## Tmem100 – Transmembrane protein 100 in Rattus norvegicus [Q569C0]

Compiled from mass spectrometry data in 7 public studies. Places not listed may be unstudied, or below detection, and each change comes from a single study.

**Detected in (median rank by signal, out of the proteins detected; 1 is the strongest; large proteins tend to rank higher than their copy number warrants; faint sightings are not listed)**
lung: no. 1400 of 7600 (2 studies, 1200 to 1700)
cerebral cortex: no. 1300 of 3900 (1 study)
cerebellum molecular layer: no. 3200 of 5100 (1 study)
INS-1E cells: no. 5500 of 10000 (1 study)

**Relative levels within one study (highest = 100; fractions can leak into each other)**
lung 100

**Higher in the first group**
NHE6 knockout vs wild type [hippocampus of 8.5-month-old male rats]: 1.4x (n=7)

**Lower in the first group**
bronchopulmonary dysplasia model with vehicle vs sham [lungs of neonatal rats]: quantified only in Sham (n=6)

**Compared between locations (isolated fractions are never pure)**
cytoplasm vs total lysate [Rattus norvegicus INS-1E cells]: 12x lower (n=3)
lung vs kidney [Rattus norvegicus]: quantified only in lung (n=4)